Testis proteome of mice overexpressing human aromatase compared with wild type (rows 1–253 of 760)

Transgenic male mice that overexpress human P450 aromatase (AROM+) convert androgens to estrogens excessively, so they have a high estrogen-to-testosterone ratio. This leads to progressive infertility, and by older ages spermatogenesis is almost completely lost. Whole testes from 11-month-old AROM+ and wild-type mice were compared by label-free shotgun proteomics.

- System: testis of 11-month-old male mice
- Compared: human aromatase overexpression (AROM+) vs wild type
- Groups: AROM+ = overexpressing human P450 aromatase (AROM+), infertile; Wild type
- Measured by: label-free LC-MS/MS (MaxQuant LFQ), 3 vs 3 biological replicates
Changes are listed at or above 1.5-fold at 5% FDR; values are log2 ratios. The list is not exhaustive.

Of 2615 proteins tested, 427 were higher and 333 lower in “AROM+” than in “Wild type”.

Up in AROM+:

| symbol | description | log2 fold change | q |
| --- | --- | --- | --- |
| Lgals3 | Galectin-3 | +7.2 | 0.0003 |
| Lifr | Leukemia inhibitory factor receptor | +5.9 | 0.02 |
| Lipa | Lysosomal acid lipase/cholesteryl ester hydrolase | +5.8 | 0.001 |
| Ctss | Cathepsin S | +5.7 | 0.002 |
| Myof | Myoferlin | +5.3 | 0.003 |
| Anpep | Aminopeptidase N | +5.2 | 0.001 |
| Xdh | Xanthine dehydrogenase/oxidase | +4.5 | 0.003 |
| Fn1 | Fibronectin | +4.5 | 0.0009 |
| Ctsz | Cathepsin Z | +4.5 | 0.0003 |
| Gda | Guanine deaminase | +4.4 | 0.0006 |
| Bgn | Biglycan | +4.3 | 0.006 |
| Hexb | Beta-hexosaminidase subunit beta | +4.1 | 0.0002 |
| Col1a2 | Collagen alpha-2(I) chain | +3.9 | 0.008 |
| Niban2 | Protein Niban 2 | +3.9 | 0.0009 |
| Col1a1 | Collagen alpha-1(I) chain | +3.9 | 0.006 |
| Fabp4 | Fatty acid-binding protein, adipocyte | +3.9 | 0.01 |
| Prelp | Prolargin | +3.8 | 0.002 |
| Ctsa | Lysosomal protective protein | +3.6 | 0.0001 |
| Aspn | Asporin | +3.6 | 0.002 |
| Ctsb | Cathepsin B | +3.6 | 0.002 |
| P03987 | Ig gamma-3 chain C region | +3.5 | 0.003 |
| Lcp1 | Plastin-2 | +3.4 | 0.0007 |
| Serpind1 | Heparin cofactor 2 | +3.4 | 0.02 |
| Dcn | Decorin | +3.4 | 0.02 |
| Ggt5 | Glutathione hydrolase 5 proenzyme | +3.4 | 0.006 |
| Serpina6 | Corticosteroid-binding globulin | +3.4 | 0.03 |
| Gusb | Beta-glucuronidase | +3.3 | 0.001 |
| Maoa | Amine oxidase [flavin-containing] A | +3.3 | 0.0001 |
| Col6a2 | Collagen alpha-2(VI) chain | +3.2 | 0.02 |
| Hspg2 | Basement membrane-specific heparan sulfate proteoglycan core protein | +3.2 | 0.02 |
| Ctsd | Cathepsin D | +3.2 | 0.001 |
| Ogn | Mimecan | +3.2 | 0.02 |
| Fth1 | Ferritin heavy chain | +3.1 | 0.0004 |
| Clec10a | C-type lectin domain family 10 member A | +3.1 | 0.004 |
| Serpinh1 | Serpin H1 | +3.0 | 0.01 |
| Apoc1 | Apolipoprotein C-I | +3.0 | 0.02 |
| Cyp11a1 | Cholesterol side-chain cleavage enzyme, mitochondrial | +2.9 | 0.0009 |
| Psap | Prosaposin | +2.9 | 0.002 |
| Col6a1 | Collagen alpha-1(VI) chain | +2.9 | 0.02 |
| H1-0 | Histone H1.0 | +2.9 | 0.002 |
| Itih4 | Inter alpha-trypsin inhibitor, heavy chain 4 | +2.9 | 0.02 |
| C4b | Complement C4-B | +2.9 | 0.02 |
| Ftl1 | Ferritin light chain 1 | +2.9 | 0.002 |
| Lama1 | Laminin subunit alpha-1 | +2.9 | 0.03 |
| Igkc | Immunoglobulin kappa constant | +2.8 | 0.003 |
| Coro1a | Coronin-1A | +2.8 | 0.004 |
| Anxa1 | Annexin A1 | +2.8 | 0.002 |
| Ighg1 | Ig gamma-1 chain C region secreted form | +2.7 | 0.01 |
| Fabp5 | Fatty acid-binding protein 5 | +2.7 | 0.004 |
| Apoe | Apolipoprotein E | +2.7 | 0.007 |
| Lum | Lumican | +2.7 | 0.04 |
| Mvp | Major vault protein | +2.6 | 0.002 |
| Nid1 | Nidogen-1 | +2.6 | 0.02 |
| H2-D1 | H-2 class I histocompatibility antigen, D-B alpha chain | +2.6 | 0.001 |
| Capn2 | Calpain-2 catalytic subunit | +2.6 | 0.006 |
| Hexa | Beta-hexosaminidase subunit alpha | +2.5 | 0.0004 |
| Ehd4 | EH domain-containing protein 4 | +2.5 | 0.0005 |
| Hsd17b11 | Estradiol 17-beta-dehydrogenase 11 | +2.5 | 0.003 |
| Dab2 | Disabled homolog 2 | +2.4 | 0.002 |
| Cygb | Cytoglobin | +2.4 | 0.006 |
| Lamb2 | Laminin subunit beta-2 | +2.4 | 0.02 |
| Lmnb2 | Lamin-B2 | +2.4 | 0.007 |
| Adh1 | Alcohol dehydrogenase 1 | +2.4 | 0.002 |
| Cpn2 | Carboxypeptidase N subunit 2 | +2.4 | 0.004 |
| Afm | Afamin | +2.4 | 0.04 |
| Lamc1 | Laminin subunit gamma-1 | +2.3 | 0.02 |
| Fgl2 | Fibroleukin | +2.3 | 0.02 |
| Itga1 | Integrin alpha-1 | +2.3 | 0.02 |
| Lrp1 | Prolow-density lipoprotein receptor-related protein 1 | +2.3 | 0.001 |
| Uap1l1 | UDP-N-acetylhexosamine pyrophosphorylase-like protein 1 | +2.3 | 0.0003 |
| Mgarp | Protein MGARP | +2.3 | 0.01 |
| Ckb | Creatine kinase B-type | +2.3 | 0.003 |
| H1-5 | Histone H1.5 | +2.3 | 0.005 |
| Itih1 | Inter-alpha-trypsin inhibitor heavy chain H1 | +2.3 | 0.02 |
| Des | Desmin | +2.3 | 0.006 |
| Cp | Ceruloplasmin | +2.2 | 0.02 |
| Msn | Moesin | +2.2 | 0.0004 |
| Rcn3 | Reticulocalbin-3 | +2.2 | 0.02 |
| Esyt1 | Extended synaptotagmin-1 | +2.2 | 0.004 |
| Itih2 | Inter-alpha-trypsin inhibitor heavy chain H2 | +2.2 | 0.02 |
| Renbp | N-acylglucosamine 2-epimerase | +2.1 | 0.005 |
| Cotl1 | Coactosin-like protein | +2.1 | 0.001 |
| Npc2 | NPC intracellular cholesterol transporter 2 | +2.1 | 0.05 |
| Plg | Plasminogen | +2.1 | 0.02 |
| Lgmn | Legumain | +2.1 | 0.002 |
| Anxa5 | Annexin A5 | +2.0 | 0.002 |
| Klkb1 | Plasma kallikrein | +2.0 | 0.04 |
| Capn1 | Calpain-1 catalytic subunit | +2.0 | 0.02 |
| Vim | Vimentin | +2.0 | 0.0009 |
| Hbb-b2 | Hemoglobin subunit beta-2 | +2.0 | 0.04 |
| Sri | Sorcin | +2.0 | 0.004 |
| Vat1 | Synaptic vesicle membrane protein VAT-1 homolog | +1.9 | 0.002 |
| Anxa3 | Annexin A3 | +1.9 | 0.003 |
| Myh9 | Myosin-9 | +1.9 | 0.002 |
| Serping1 | Plasma protease C1 inhibitor | +1.9 | 0.04 |
| Vwa5a | von Willebrand factor A domain-containing protein 5A | +1.9 | 0.003 |
| Anxa6 | Annexin A6 | +1.9 | 0.002 |
| Bcam | Basal cell adhesion molecule | +1.9 | 0.01 |
| Sh3bgrl3 | SH3 domain-binding glutamic acid-rich-like protein 3 | +1.9 | 0.006 |
| Anxa4 | Annexin A4 | +1.9 | 0.002 |
| Hbb-b1 | Hemoglobin subunit beta-1 | +1.9 | 0.04 |
| Pepd | Xaa-Pro dipeptidase | +1.9 | 0.003 |
| Flna | Filamin-A | +1.9 | 0.02 |
| Ada | Adenosine deaminase | +1.9 | 0.006 |
| Inhca | Inhibitor of carbonic anhydrase | +1.9 | 0.01 |
| Pzp | Pregnancy zone protein | +1.8 | 0.01 |
| Lmna | Prelamin-A/C | +1.8 | 0.002 |
| Pi4k2a | Phosphatidylinositol 4-kinase type 2-alpha | +1.8 | 0.01 |
| Pdxk | Pyridoxal kinase | +1.8 | 0.003 |
| Gsn | Gelsolin | +1.8 | 0.02 |
| Blvrb | Flavin reductase (NADPH) | +1.8 | 0.003 |
| Nceh1 | Neutral cholesterol ester hydrolase 1 | +1.8 | 0.001 |
| Dpep1 | Dipeptidase 1 | +1.8 | 0.01 |
| Tpm4 | Tropomyosin alpha-4 chain | +1.8 | 0.01 |

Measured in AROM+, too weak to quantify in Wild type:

| gene | name | replicates detected |
| --- | --- | --- |
| A1bg | Alpha-1B-glycoprotein | 3/3 |
| Gpnmb | Transmembrane glycoprotein NMB | 3/3 |
| Lyz2/Lyz1 | Lysozyme C-2 | 3/3 |
| Cd68 | Macrosialin | 3/3 |
| Atp6v0d2 | V-type proton ATPase subunit d 2 | 3/3 |
| P2rx4 | P2X purinoceptor 4 | 3/3 |
| Siglec1 | Sialoadhesin | 3/3 |
| Hk3 | Hexokinase-3 | 3/3 |
| Mpp1 | 55 kDa erythrocyte membrane protein | 3/3 |
| P01645 | Ig kappa chain V-V region HP 93G7 | 3/3 |
| Cpxm1 | Probable carboxypeptidase X1 | 3/3 |
| Heph | Hephaestin | 3/3 |
| Hal | Histidine ammonia-lyase | 3/3 |
| Col15a1 | Collagen alpha-1(XV) chain | 3/3 |
| Acp5 | Tartrate-resistant acid phosphatase type 5 | 3/3 |
| Hcls1 | Hematopoietic lineage cell-specific protein | 3/3 |
| Apcs | Serum amyloid P-component | 3/3 |
| Arhgap25 | Rho GTPase-activating protein 25 | 3/3 |
| Fermt3 | Fermitin family homolog 3 | 3/3 |
| Hpgds | Hematopoietic prostaglandin D synthase | 3/3 |
| Spcs3 | Signal peptidase complex subunit 3 | 3/3 |
| Macroh2a2 | Core histone macro-H2A.2 | 3/3 |
| Fbln5 | Fibulin-5 | 3/3 |
| Sirpa | Tyrosine-protein phosphatase non-receptor type substrate 1 | 3/3 |
| Itgb2 | Integrin beta-2 | 3/3 |
| Emilin1 | EMILIN-1 | 3/3 |

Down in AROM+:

| gene name | name | log2 fold change | q |
| --- | --- | --- | --- |
| Bhmt | Betaine--homocysteine S-methyltransferase 1 | -5.3 | 0.002 |
| Cyp17a1 | Steroid 17-alpha-hydroxylase/17,20 lyase | -4.4 | 0.0003 |
| Hsd17b3 | 17-beta-hydroxysteroid dehydrogenase type 3 | -3.5 | 0.006 |
| Sult1e1 | Sulfotransferase 1E1 | -3.4 | 0.0005 |
| Ass1 | Argininosuccinate synthase | -2.9 | 0.001 |
| Smcp | Sperm mitochondrial-associated cysteine-rich protein | -2.6 | 0.02 |
| Fsip2 | Fibrous sheath-interacting protein 2 | -2.5 | 0.05 |
| Calr3 | Calreticulin-3 | -2.5 | 0.005 |
| Cstf2t | Cleavage stimulation factor subunit 2 tau variant | -2.3 | 0.02 |
| Dnah12 | Dynein axonemal heavy chain 12 | -2.3 | 0.01 |
| Cd109 | CD109 antigen | -2.3 | 0.005 |
| Spaca9 | Sperm acrosome-associated protein 9 | -2.2 | 0.02 |
| Banf2 | Barrier-to-autointegration factor-like protein | -2.1 | 0.01 |
| Tsga8 | Testis-specific gene A8 protein | -2.1 | 0.01 |
| Dnajb13 | DnaJ homolog subfamily B member 13 | -2.1 | 0.01 |
| Vcam1 | Vascular cell adhesion protein 1 | -2.0 | 0.004 |
| Ift20 | Intraflagellar transport protein 20 homolog | -2.0 | 0.007 |
| Tppp2 | Tubulin polymerization-promoting protein family member 2 | -2.0 | 0.02 |
| Pgk2 | Phosphoglycerate kinase 2 | -2.0 | 0.01 |
| Atp1a4 | Sodium/potassium-transporting ATPase subunit alpha-4 | -2.0 | 0.05 |
| Dnah17 | Dynein axonemal heavy chain 17 | -2.0 | 0.04 |
| Dbil5 | Diazepam-binding inhibitor-like 5 | -2.0 | 0.02 |
| Cyct | Cytochrome c, testis-specific | -2.0 | 0.006 |
| Tulp2 | Tubby-related protein 2 | -1.9 | 0.04 |
| Nudt18 | 8-oxo-dGDP phosphatase NUDT18 | -1.9 | 0.007 |
| Prmt7 | Protein arginine N-methyltransferase 7 | -1.8 | 0.05 |
| Ccin | Calicin | -1.8 | 0.02 |
| Adam5 | Disintegrin and metalloproteinase domain-containing protein 5 | -1.8 | 0.04 |
| Gtsf1l | Gametocyte-specific factor 1-like | -1.8 | 0.04 |
| Rsph1 | Radial spoke head 1 homolog | -1.8 | 0.02 |
| Glipr1l1 | GLIPR1-like protein 1 | -1.8 | 0.01 |
| Cabyr | Calcium-binding tyrosine phosphorylation-regulated protein | -1.7 | 0.007 |
| Acsl6 | Long-chain-fatty-acid--CoA ligase 6 | -1.7 | 0.007 |
| Hspb9 | Heat shock protein beta-9 | -1.7 | 0.02 |
| Adam32 | Disintegrin and metalloproteinase domain-containing protein 32 | -1.7 | 0.007 |
| Oxct2a | Succinyl-CoA:3-ketoacid coenzyme A transferase 2A, mitochondrial | -1.7 | 0.02 |
| Cyp51a1 | Lanosterol 14-alpha demethylase | -1.6 | 0.02 |
| Amacr | Alpha-methylacyl-CoA racemase | -1.6 | 0.005 |
| Wdr19 | WD repeat-containing protein 19 | -1.6 | 0.01 |
| Akap3 | A-kinase anchor protein 3 | -1.6 | 0.03 |
| Spaca1 | Sperm acrosome membrane-associated protein 1 | -1.6 | 0.01 |
| Pudp | Pseudouridine-5'-phosphatase | -1.6 | 0.01 |
| Slc2a3 | Solute carrier family 2, facilitated glucose transporter member 3 | -1.6 | 0.04 |
| Pdilt | Protein disulfide-isomerase-like protein of the testis | -1.6 | 0.02 |
| Lrrc34 | Leucine-rich repeat-containing protein 34 | -1.6 | 0.006 |
| Armc12 | Armadillo repeat-containing protein 12 | -1.6 | 0.02 |
| Lyzl6 | Lysozyme-like protein 6 | -1.6 | 0.007 |
| Cct6b | T-complex protein 1 subunit zeta-2 | -1.5 | 0.03 |
| Gstm5 | Glutathione S-transferase Mu 5 | -1.5 | 0.006 |
| Tuba8 | Tubulin alpha-8 chain | -1.5 | 0.02 |
| Allc | Probable inactive allantoicase | -1.5 | 0.04 |
| Dmrtb1 | Doublesex- and mab-3-related transcription factor B1 | -1.5 | 0.03 |
| Actl7b | Actin-like protein 7B | -1.5 | 0.04 |
| Acox3 | Peroxisomal acyl-coenzyme A oxidase 3 | -1.5 | 0.003 |
| Ropn1 | Ropporin-1 | -1.5 | 0.03 |
| Dnali1 | Axonemal dynein light intermediate polypeptide 1 | -1.5 | 0.02 |
| Tcp11 | T-complex protein 11 | -1.5 | 0.05 |
| Actl7a | Actin-like protein 7A | -1.5 | 0.01 |
| Zmynd10 | Zinc finger MYND domain-containing protein 10 | -1.5 | 0.01 |
| Lypd4 | Ly6/PLAUR domain-containing protein 4 | -1.5 | 0.03 |
| Tekt5 | Tektin-5 | -1.5 | 0.03 |
| Gapdhs | Glyceraldehyde-3-phosphate dehydrogenase, testis-specific | -1.5 | 0.04 |
| Spa17 | Sperm surface protein Sp17 | -1.5 | 0.02 |
| Q8VCE4 | Uncharacterized protein C9orf40 homolog | -1.5 | 0.03 |
| Ldhc | L-lactate dehydrogenase C chain | -1.5 | 0.02 |
| Iftap | Intraflagellar transport-associated protein | -1.5 | 0.007 |
| Pgam2 | Phosphoglycerate mutase 2 | -1.5 | 0.008 |
| Pdha2 | Pyruvate dehydrogenase E1 component subunit alpha, testis-specific form, mitochondrial | -1.4 | 0.04 |
| Gsto2 | Glutathione S-transferase omega-2 | -1.4 | 0.02 |
| Rnls | Renalase | -1.4 | 0.03 |
| Cabs1 | Calcium-binding and spermatid-specific protein 1 | -1.4 | 0.02 |
| Efcab2 | Dynein regulatory complex protein 8 | -1.4 | 0.02 |
| Mug1 | Murinoglobulin-1 | -1.4 | 0.04 |
| Saxo4 | Stabilizer of axonemal microtubules 4 | -1.4 | 0.02 |
| Odad2 | Outer dynein arm-docking complex subunit 2 | -1.4 | 0.01 |
| Gpx4 | Phospholipid hydroperoxide glutathione peroxidase GPX4 | -1.4 | 0.01 |
| Txndc2 | Thioredoxin domain-containing protein 2 | -1.4 | 0.02 |
| Gtsf1 | Gametocyte-specific factor 1 | -1.4 | 0.01 |
| Fabp3 | Fatty acid-binding protein, heart | -1.4 | 0.04 |
| Dynlrb2 | Dynein light chain roadblock-type 2 | -1.4 | 0.02 |
| Spesp1 | Sperm equatorial segment protein 1 | -1.4 | 0.03 |
| Pgp | Glycerol-3-phosphate phosphatase | -1.4 | 0.02 |
| Rsph3b/Rsph3a | Radial spoke head protein 3 homolog B | -1.4 | 0.01 |
| Gsta3 | Glutathione S-transferase A3 | -1.4 | 0.005 |
| Dnah8 | Dynein axonemal heavy chain 8 | -1.4 | 0.05 |
| Ranbp17 | Ran-binding protein 17 | -1.3 | 0.01 |
| Pask | PAS domain-containing serine/threonine-protein kinase | -1.3 | 0.02 |
| Zpbp | Zona pellucida-binding protein 1 | -1.3 | 0.01 |
| Asb9 | Ankyrin repeat and SOCS box protein 9 | -1.3 | 0.04 |
| Irgc | Interferon-inducible GTPase 5 | -1.3 | 0.03 |
| Dpep3 | Dipeptidase 3 | -1.3 | 0.03 |
| Ropn1l | Ropporin-1-like protein | -1.3 | 0.01 |
| Wdr62 | WD repeat-containing protein 62 | -1.3 | 0.02 |
| Ybx3 | Y-box-binding protein 3 | -1.3 | 0.03 |
| Fabp9 | Fatty acid-binding protein 9 | -1.3 | 0.02 |
| Thnsl1 | Threonine synthase-like 1 | -1.3 | 0.009 |
| Tkfc | Triokinase/FMN cyclase | -1.3 | 0.01 |
| Adam2 | Disintegrin and metalloproteinase domain-containing protein 2 | -1.3 | 0.02 |
| Pbp2 | Phosphatidylethanolamine-binding protein 2 | -1.3 | 0.04 |
| Trim36 | E3 ubiquitin-protein ligase Trim36 | -1.3 | 0.03 |
| Fbp1 | Fructose-1,6-bisphosphatase 1 | -1.3 | 0.02 |
| Fam221a | Protein FAM221A | -1.3 | 0.02 |
| Klhl10 | Kelch-like protein 10 | -1.3 | 0.04 |
| Phyhipl | Phytanoyl-CoA hydroxylase-interacting protein-like | -1.3 | 0.01 |
| Tdrd6 | Tudor domain-containing protein 6 | -1.3 | 0.02 |
| Piwil1 | Piwi-like protein 1 | -1.3 | 0.02 |
| Spata6 | Spermatogenesis-associated protein 6 | -1.3 | 0.04 |
| Pafah1b3 | Platelet-activating factor acetylhydrolase IB subunit alpha1 | -1.3 | 0.02 |
| Crybg3 | Beta/gamma crystallin domain-containing protein 3 | -1.3 | 0.02 |
| Adam3 | A disintegrin and metallopeptidase domain 3 | -1.3 | 0.04 |
| Rdh11 | Retinol dehydrogenase 11 | -1.3 | 0.01 |
| Pla2g6 | 85/88 kDa calcium-independent phospholipase A2 | -1.3 | 0.01 |
| Tex22 | Testis-expressed protein 22 | -1.3 | 0.02 |

Proteins of macrophages and inflammation (galectin-3, cathepsin S, Cd68, lysozyme, sialoadhesin) and of extracellular matrix (type I and VI collagens, biglycan, decorin, asporin) rise in AROM+ testis, which fits interstitial inflammation and fibrosis. Late-spermatid and flagellar proteins (Smcp, Fsip2, Pgk2, axonemal dyneins, testis cytochrome c) fall, as do the Leydig-cell androgen enzymes Cyp17a1 and Hsd17b3. Much of the change reflects a shift in cell composition after germ cells are lost, so the interstitial and blood-derived proteins gain relative weight; the rise of the adipocyte protein Fabp4 may partly reflect surrounding fat.